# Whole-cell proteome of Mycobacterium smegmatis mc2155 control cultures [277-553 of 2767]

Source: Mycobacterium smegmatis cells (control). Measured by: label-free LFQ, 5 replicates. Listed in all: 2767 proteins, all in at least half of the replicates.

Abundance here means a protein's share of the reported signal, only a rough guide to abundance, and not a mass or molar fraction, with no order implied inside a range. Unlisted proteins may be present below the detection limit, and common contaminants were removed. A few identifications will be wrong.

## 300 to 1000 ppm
Acetyl-coenzyme A synthetase (acsA); Alanine dehydrogenase (ald); Acetylornithine aminotransferase (argD); Arginine biosynthesis bifunctional protein ArgJ (argJ); 3-dehydroquinate synthase (aroB); Chorismate synthase (aroC); Arsenate reductase (arsC); Aspartate--tRNA(Asp/Asn) ligase (aspS); ATP synthase subunit b (atpF); ATP synthase subunit b-delta (atpFH); Bacterial proteasome activator (bpa); 4-hydroxy-2-oxovalerate aldolase 2 (bphI-2); Coproheme decarboxylase (chdC); Chaperone protein ClpB (clpB); ATP-dependent Clp protease ATP-binding subunit ClpX (clpX); Uroporphyrin-III C-methyltransferase (cobA); Cobaltochelatase, CobN subunit (cobN).
Multifunctional fusion protein (cysNC); 4-hydroxy-tetrahydrodipicolinate synthase (dapA); 4-hydroxy-tetrahydrodipicolinate reductase (dapB); ATP-dependent RNA helicase DeaD (deaD); GTPase Der (der); DNA polymerase III subunit gamma/tau (dnaX); Pup deamidase/depupylase (dop); Decaprenylphosphoryl-2-keto-beta-D-erythro-pentose reductase (dprE2); Deoxyuridine 5'-triphosphate nucleotidohydrolase (dut); ESX-1 secretion system protein EccA1 (eccA1); Elongation factor P (efp); Signal recognition particle protein (ffh); Bifunctional protein FolD (folD); ATP-dependent zinc metalloprotease FtsH (ftsH); UTP-glucose-1-phosphate uridylyltransferase (galU); Glutamyl-tRNA(Gln) amidotransferase subunit A (gatA); Glycine cleavage system H protein (gcvH).
UDP-galactopyranose mutase (glf); Galactofuranosyltransferase GlfT2 (glfT2); Phosphoglucosamine mutase (glmM); GMP reductase (guaB1); Uroporphyrinogen-III synthase (hemD); Histidinol dehydrogenase (hisD); ATP phosphoribosyltransferase (hisG); Histidine--tRNA ligase (hisS); Ribosome hibernation promoting factor (hpf); Isoleucine--tRNA ligase (ileS); Translation initiation factor IF-2 (infB); 4-hydroxy-3-methylbut-2-en-1-yl diphosphate synthase (flavodoxin) (ispG); Catalase-peroxidase 1 (katG1); 2-isopropylmalate synthase (leuA); 3-isopropylmalate dehydratase small subunit (leuD); Lysine--tRNA ligase (lysS); 1,4-dihydroxy-2-naphthoyl-CoA synthase (menB).
5-methyltetrahydropteroyltriglutamate--homocysteine methyltransferase (metE); Methionine--tRNA ligase (metG); Methionine synthase (metH); O-succinylhomoserine sulfhydrylase (metZ); Transcription-repair-coupling factor (mfd); Acetaldehyde dehydrogenase 2 (mhpF); L-cysteine:1D-myo-inositol 2-amino-2-deoxy-alpha-D-glucopyranoside ligase (mshC); FHA domain protein (MSMEG_0035); Putative acyl-CoA dehydrogenase (MSMEG_0102); O-methyltransferase MdmC (MSMEG_0224); Thiamine-binding protein domain-containing protein (MSMEG_0231); Lipoprotein Lpps (MSMEG_0233); O-acetylhomoserine/O-acetylserine sulfhydrylase (MSMEG_0239); Glycosyl hydrolase family protein 3 (MSMEG_0361); MaoC like domain protein (MSMEG_0371); NAD dependent epimerase/dehydratase family protein (MSMEG_0386); Uncharacterized protein (MSMEG_0394).
Peptide synthetase (MSMEG_0400); NADH-fmn oxidoreductase (MSMEG_0415); Uncharacterized protein (MSMEG_0416); Phosphomethylpyrimidine kinase (MSMEG_0464); Sulfonate binding protein (MSMEG_0550); Conserved domain protein (MSMEG_0559); SnoaL-like domain-containing protein (MSMEG_0636); Extracellular solute-binding protein, family protein 5, putative (MSMEG_0643); Iron-sulfur cluster-binding protein (MSMEG_0690); Molecular chaperone (MSMEG_0692); Luciferase-like domain-containing protein (MSMEG_0741); DUF3151 domain-containing protein (MSMEG_0754); Transcriptional regulator, TetR family protein (MSMEG_0859); 3-hydroxybutyryl-CoA dehydrogenase (MSMEG_0912); UPF0336 protein MSMEG_0948 (MSMEG_0948); Glutaredoxin (MSMEG_1017); GTP cyclohydrolase II (MSMEG_1038).
Nudix hydrolase (MSMEG_1047); Methyltransferase, UbiE/COQ5 family protein (MSMEG_1049); Immunogenic protein MPB64/MPT64 (MSMEG_1051); Hydrolase, alpha/beta fold family protein (MSMEG_1108); Uncharacterized protein MSMEG_1279/MSMEI_1241 (MSMEG_1279); Tetratricopeptide repeat family protein (MSMEG_1285); Pyridine nucleotide-disulphide oxidoreductase (MSMEG_1416); Luciferase-like domain-containing protein (MSMEG_1513); Spfh domain/band 7 family protein, putative (MSMEG_1517); Eptc-inducible aldehyde dehydrogenase (MSMEG_1543); Glutamate decarboxylase (MSMEG_1574); Probable forkhead-associated protein (MSMEG_1634); Nitroreductase family protein (MSMEG_1635); Taurine-pyruvate aminotransferase (MSMEG_1662); Aldehyde dehydrogenase (NAD) family protein (MSMEG_1665); Peptidase M20 domain-containing protein 2 (MSMEG_1679); Fimbrial assembly protein FimA (MSMEG_1680).
Flavin-containing monooxygenase FMO (MSMEG_1682); Primosomal protein (MSMEG_1684); Dihydrolipoamide dehydrogenase (MSMEG_1735); Acetyl-/propionyl-coenzyme A carboxylase AccE5 (MSMEG_1812); Acyl-CoA dehydrogenase (MSMEG_1821); Molybdopterin biosynthesis protein MoeB (MSMEG_1937); Hydrolase (MSMEG_1957); UPF0182 protein MSMEG_1959/MSMEI_1915 (MSMEG_1959); Stress responsive A/B Barrel Domain superfamily protein (MSMEG_2010); Short chain dehydrogenase (MSMEG_2026); Oxidoreductase, zinc-binding dehydrogenase family protein (MSMEG_2033); DNA helicase (MSMEG_2174) from Mycobacterium smegmatis; Putative serine-threonine protein kinase (MSMEG_2410); Cell division initiation protein (MSMEG_2416); Nitrogen regulatory protein P-II (MSMEG_2426); Glycerate kinase (MSMEG_2528); Enoyl-CoA hydratase (MSMEG_2641).
Antibiotic biosynthesis monooxygenase domain protein (MSMEG_2688); Uncharacterized protein MSMEG_2731/MSMEI_2664 (MSMEG_2731); Sensor-type histidine kinase PrrB (MSMEG_2793); Probable transcriptional regulatory protein MSMEG_2940/MSMEI_2866 (MSMEG_2940); Thiopurine S-methyltransferase (Tpmt) superfamily protein (MSMEG_3041); Lipoprotein (MSMEG_3058); Quinone oxidoreductase (MSMEG_3106); Methylmalonyl-CoA mutase large subunit (MSMEG_3159); Response regulator (MSMEG_3246); Acyl-CoA synthase (MSMEG_3465); Antigen 85-C (MSMEG_3580); BFN domain-containing protein (MSMEG_3645); Mannose-binding lectin (MSMEG_3662); Glutathione peroxidase (MSMEG_3733); Proline dipeptidase (MSMEG_3881); Adenylate kinase (MSMEG_3942); Uncharacterized protein (MSMEG_3952).
Homotrimeric NAD(P)H:flavin mononucleotide oxidoreductase (MSMEG_3955); Phospholipid-binding protein, PBP family (MSMEG_4199); Glutamine amidotransferase (MSMEG_4214); Polyprenyl synthetase (MSMEG_4240); Ubiquinol-cytochrome c reductase iron-sulfur subunit (MSMEG_4262); Cytochrome c oxidase subunit 2 (MSMEG_4268); Adenosine kinase (MSMEG_4270); HesB/YadR/YfhF family protein (MSMEG_4272); Acyl-CoA synthase (MSMEG_4301); Uncharacterized protein (MSMEG_4306); Glyoxalase/bleomycin resistance protein/dioxygenase (MSMEG_4313); NAD/mycothiol-dependent formaldehyde dehydrogenase (MSMEG_4340); Metallo-beta-lactamase family protein (MSMEG_4342); Formamidase (MSMEG_4367); Isochorismatase hydrolase (MSMEG_4396); Phosphonoacetaldehyde hydrolase (MSMEG_4401); Acyl-CoA oxidase (MSMEG_4474).
Trehalase (MSMEG_4535); DUF937 domain-containing protein (MSMEG_4631); Enoyl-CoA hydratase (MSMEG_4709); Helicase HerA-like C-terminal domain-containing protein (MSMEG_4723); Clavaldehyde dehydrogenase (MSMEG_4742); Antioxidant, AhpC/TSA family protein (MSMEG_4753); Peptidase M20 (MSMEG_4755); Alpha-glucan phosphorylase family protein (MSMEG_4915); Isochorismatase hydrolase (MSMEG_4976); Oxidoreductase, FAD-binding (MSMEG_5037); NAD-dependent malic enzyme (MSMEG_5055); ABC transporter, ATP-binding protein SugC (MSMEG_5058); Iron-sulfur cluster carrier protein (MSMEG_5068); Putative O-methyltransferase MSMEG_5073/MSMEI_4947 (MSMEG_5073); Aminotransferase (MSMEG_5121); 3-Hydroxyacyl-CoA dehydrogenase (MSMEG_5183); Siderophore binding protein (MSMEG_5191).
Fasciclin domain protein (MSMEG_5196); Putative acyl-CoA dehydrogenase (MSMEG_5199); Lipid droplet-associated protein (MSMEG_5225); Two component transcriptional regulatory protein devr (MSMEG_5244); Putative cystathionine gamma-synthase (MSMEG_5265); Cystathionine beta-synthase (MSMEG_5270); Propionate--CoA ligase (MSMEG_5404); Putative ligase MSMEG_5435/MSMEI_5285 (MSMEG_5435); Molybdopterin biosynthesis protein (MSMEG_5485); Kanamycin biosynthetic protein (MSMEG_5635); Citrate synthase (MSMEG_5676); Glyoxalase family protein (MSMEG_5680); Cold-shock DNA-binding domain protein (MSMEG_5696); Uncharacterized protein (MSMEG_5704); Cupin domain protein (MSMEG_5707); Alpha-methylacyl-CoA racemase (MSMEG_5734); Uncharacterized protein (MSMEG_5770).
DUF3073 domain-containing protein (MSMEG_5797); HIT family protein (MSMEG_5871); Uncharacterized protein (MSMEG_5873); Oxidoreductase, short chain dehydrogenase/reductase family protein (MSMEG_5903); Acetyl-CoA acetyltransferase (MSMEG_6008); UDP-glucose 4-epimerase (MSMEG_6142); DUF4177 domain-containing protein (MSMEG_6192); Anion-transporting ATPase (MSMEG_6193); Putative aminotransferase MSMEG_6286/MSMEI_6121 (MSMEG_6286); Delta3,5-delta2,4-dienoyl-CoA isomerase (MSMEG_6353); Putative Rieske 2Fe-2S iron-sulfur protein MSMEG_6410/MSMEI_6242 (MSMEG_6410); Uncharacterized protein (MSMEG_6412); Glutamate synthase, small subunit (MSMEG_6458); Glycine/D-amino acid oxidase (MSMEG_6471); Acyl-CoA dehydrogenase domain protein (MSMEG_6512); N-acetyltransferase domain-containing protein (MSMEG_6565); 5,10-methylenetetrahydrofolate reductase (MSMEG_6596).
Superoxide dismutase (MSMEG_6636); 1-aminocyclopropane-1-carboxylate deaminase (MSMEG_6740); MaoC like domain protein (MSMEG_6754); ParB-like partition proteins (MSMEG_6938); Porin MspA (mspA/mspC/mspB/…); UDP-N-acetylglucosamine 1-carboxyvinyltransferase (murA); Methylmalonyl-CoA mutase, small subunit (mutA); NADH dehydrogenase (ndh); OpcA protein (opcA); Aromatic amino acid aminotransferase (pat); 6-phosphogluconolactonase (pgl); Phosphoglucomutase, alpha-D-glucose phosphate-specific (pgm); Phenylalanine--tRNA ligase beta subunit (pheT); Protein PhoH2 (phoH2); Phosphate-specific transport system accessory protein PhoU (phoU); NAD(P) transhydrogenase, alpha subunit (pntA); Inorganic pyrophosphatase (ppa).
Phosphoenolpyruvate carboxylase (ppc); Polyphosphate kinase (ppk); Proteasome subunit beta (prcB); Peptide chain release factor 2 (prfB); Phosphoribosyl isomerase A (priA); Gamma-glutamyl phosphate reductase (proA); Proline--tRNA ligase (proS); Prokaryotic ubiquitin-like protein Pup (pup); Adenylosuccinate synthetase (purA); Adenylosuccinate lyase (purB); Phosphoribosylaminoimidazole-succinocarboxamide synthase (purC); Phosphoribosylamine--glycine ligase (purD); N5-carboxyaminoimidazole ribonucleotide mutase (purE); N5-carboxyaminoimidazole ribonucleotide synthase (purK); Phosphoribosylformylglycinamidine cyclo-ligase (purM); Phosphoribosylformylglycinamidine synthase subunit PurQ (purQ); Formate-dependent phosphoribosylglycinamide formyltransferase (purT).
Ribosome-binding factor A (rbfA); RNA polymerase-binding protein RbpA (rbpA); Protein RecA (recA); Riboflavin biosynthesis protein RibBA (ribBA); Ribosome maturation factor RimP (rimP); Ribonuclease E (rne); Large ribosomal subunit protein bL32 (rpmF); DNA-directed RNA polymerase subunit omega (rpoZ); Small ribosomal subunit protein uS12 (rpsL); Small ribosomal subunit protein bS18B (rpsR2); Small ribosomal subunit protein bS20 (rpsT); Succinate dehydrogenase, iron-sulfur protein (sdhB); Protein translocase subunit SecA 2 (secA2); Cell division protein SepF (sepF); Phosphoserine phosphatase (serB); Serine--tRNA ligase (serS); RNA polymerase sigma factor SigA (sigA) from Mycobacterium smegmatis.
Superoxide dismutase (sodC); Signal peptide peptidase SppA, 67K type (sppA); FeS assembly protein SufD (sufD); Phosphomethylpyrimidine synthase (thiC); Phosphomethylpyrimidine kinase (thiD); Thiazole synthase (thiG); Threonine--tRNA ligase (thrS); DNA topoisomerase 1 (topA); Tryptophan synthase alpha chain (trpA); Tryptophan synthase beta chain (trpB); Indole-3-glycerol phosphate synthase (trpC); Anthranilate phosphoribosyltransferase (trpD); Tryptophan--tRNA ligase (trpS); Thioredoxin (trx); Thioredoxin reductase (trxB); Macrocin-O-methyltransferase (tylF); Uracil phosphoribosyltransferase (upp).
Urease subunit beta (ureB); Urease subunit alpha (ureC); Valine--tRNA ligase (valS); Xylulose kinase (xylB); Glucose-6-phosphate 1-dehydrogenase (zwf).